**Lipids of mouse liver after ethanol feeding and control adenovirus (positive-ion mode)**

Mice fed a 5% ethanol diet for 10 days received a control adenovirus by tail-vein injection; it expresses a short hairpin against bacterial lacZ and leaves mouse genes untouched. Liver from the mice in the group was pooled, and lipids were profiled by reversed-phase LC-MS in positive-ion mode. The experiment tests whether knocking down the clock gene Bmal1 worsens ethanol-induced liver injury, and this group is the reference.

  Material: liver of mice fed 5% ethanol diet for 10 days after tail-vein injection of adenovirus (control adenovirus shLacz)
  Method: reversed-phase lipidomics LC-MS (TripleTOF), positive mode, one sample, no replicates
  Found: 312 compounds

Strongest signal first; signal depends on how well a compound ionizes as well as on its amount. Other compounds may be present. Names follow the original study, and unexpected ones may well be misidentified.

  PC 34:1
  DG 36:2
  DG 36:3
  PC 36:1
  PC 38:6
  PC 36:2
  DG 34:2
  PC 36:3
  LPC 16:0
  PC 38:3
  PC 36:4
  PE 36:3
  TG 52:2
  PE 38:4
  TG 52:4
  PE 36:2
  TG 52:3
  LPC 18:1
  TG 52:5
  TG 54:3
  PE 38:6
  SM 42:2
  PE 38:5
  DG 36:4
  LPC 18:0
  SM 42:1
  TG 54:2
  TG 50:4
  TG 54:4
  TG 50:3
  TG 54:5
  DG 32:1
  LPC 18:2
  DG 38:5
  DG 38:6
  TG 54:6
  DG 38:4
  TG 48:3
  TG 54:7
  DG 34:3
  TG 56:8
  TG 50:2
  PE 40:6
  PE 36:4
  LPE 18:0
  TG 52:6
  TG 52:1
  LPC 20:3
  TG 56:3
  TG 56:7
  LPC 22:6
  PE 38:3
  LPC P-18:0
  TG 48:2
  DG 38:2
  DG 36:1
  TG 56:2
  DG 40:7
  PE 38:7
  TG 54:1
  PE 40:7
  DG 38:3
  LPE 18:1
  TG 50:5
  TG 50:1
  LPE 20:4
  LPE 16:0
  PE 34:2
  TG 56:9
  TG 54:8
  DG 40:6
  TG 46:2
  TG 56:4
  TG 56:6
  TG 56:5
  PE 36:5
  LPE 22:6
  TG 58:3
  TG 57:2
  PE 36:1
  PE P-38:4
  TG 52:7
  PE 34:3
  DG 32:0
  PE 40:5
  TG 46:3
  TG 58:9
  TG 58:2
  PE 40:4
  TG 58:10
  PE 34:1
  TG 53:2
  TG 48:1
  TG 56:1
  TG 58:8
  DG 40:5
  TG 44:2
  PE 37:2
  DG 35:2
  TG 46:1
  TG 40:1
  DG 38:1
  TG 44:1
  LPC 20:5
  TG 58:4
  TG 55:2
  PS 38:4
  PE 40:8
  TG 58:11
  TG 58:5
  TG 52:0
  DG 32:2
  PE P-40:6
  PC 42:10
  LPE 18:2
  TG 53:3
  DG 40:2
  TG 51:2
  DG 34:0
  PE 41:6
  TG 56:10
  SM 39:1
  PC 36:5
  TG 50:0
  TG 58:7
  PE P-38:6
  TG 60:3
  TG 60:12
  SM 43:1
  TG 55:3
  DG 42:7
  CE 18:1
  TG 53:1
  PE P-40:5
  DG 40:8
  DG 35:1
  PC 37:6
  DG 33:1
  DG 40:4
  LPC 22:5
  DG 36:5
  PE P-36:4
  PE P-40:4
  TG 42:1
  TG 55:1
  TG 53:4
  TG 60:11
  TG 51:3
  LPC 20:1
  TG 58:6
  PS 38:6
  DG 40:3
  TG 54:0
  PE 35:1
  TG 48:0
  PE 37:4
  MG 18:1
  DG 35:3
  DG 30:0
  PE 39:6
  LPC 20:0
  TG 60:4
  TG 49:3
  TG 51:4
  LPE 20:3
  TG 58:1
  PE P-38:5
  LPC 18:3
  PC 40:2
  SM 32:1
  PC 35:5
  PE 36:6
  DG 33:2
  PE P-42:6
  TG 51:1
  SM 41:1
  DG 42:8
  TG 60:6
  PE 38:1
  PC 32:3
  TG 60:5
  PE 40:3
  PE 34:4
  PE 42:6
  TG 60:13
  TG 53:5
  DG 42:9
  LPC 20:2
  TG 51:5
  PE P-36:2
  LPE 22:5
  DG 36:0
  PC 42:2
  SM 43:2
  CE 18:2
  TG 60:10
  LPE 16:1
  DG 34:4
  DG 40:1
  PE P-34:1
  PE 32:2
  TG 58:12
  PC 34:4
  PE 39:7
  LPE 20:1
  DG 42:2
  LPC 19:0
  PE 35:2
  TG 60:7
  SM 40:1
  TG 55:7
  TG 49:2
  TG 46:0
  TG 60:9
  TG 60:8
  PC 32:2
  LPC 17:1
  PE 40:9
  CE 18:0
  LPC 24:0
  PC 42:1
  TG 62:3
  PC 40:10
  PC 39:7
  PE P-36:1
  DG 42:5
  TG 55:6
  TG 55:5
  DG 32:3
  TG 49:1
  DG 39:6
  SM 44:2
  LPC P-20:0
  PC 36:7
  PE 32:1
  PE 37:6
  PC 42:3
  LPE 17:0
  PC 42:4
  DG 37:1
  LPE 20:0
  DG 42:1
  LPC 14:0
  CE 20:5
  TG 42:0
  PC 42:8
  PE 42:8
  PC 44:11
  LPC 22:0
  TG 62:12
  DG 30:1
  SM 36:0
  DG 36:6
  PC 35:0
  SM 36:2
  PC 34:5
  LPE 22:4
  PC 38:4
  SM 44:1
  LPC 15:0
  TG 57:8
  DG 42:3
  DG 31:1
  DG 39:4
  LPE 20:5
  DG 37:5
  PE 33:1
  TG 53:0
  DG 39:2
  PC 44:5
  DG 34:5
  DG 42:10
  CE 22:6
  DG 42:4
  SM 34:1
  DG 33:0
  PC 38:7
  MG 18:0
  PC 30:2
  DG 40:9
  CE 16:1
  LPC 24:1
  TG 62:11
  DG 39:7
  PE 36:0
  SM 34:2
  LPC 22:1
  TG 62:10
  SM 33:1
  DG 37:6
  PE P-34:0
  PC 38:5
  PC 42:11
  CE 16:0
  DG 35:0
  TG 59:6
  PE P-34:2
  CE 16:2
  PC 40:5
  DG 34:6
  CE 20:3
  TG 62:1
  TG 49:0
  DG 30:6
  LPC 21:0
  SM 36:1
  SM 33:2
  SM 30:1
  CE 18:3
  SM 41:2
  PE P-36:5
  CE 17:1

Phosphatidylcholines such as PC 34:1, PC 36:1 and PC 38:6 rank near the top, together with diacylglycerols and many triacylglycerol species. Part of the diacylglycerol signal may arise from triacylglycerols losing a fatty acid in the ion source. The sample is a pool of several animals.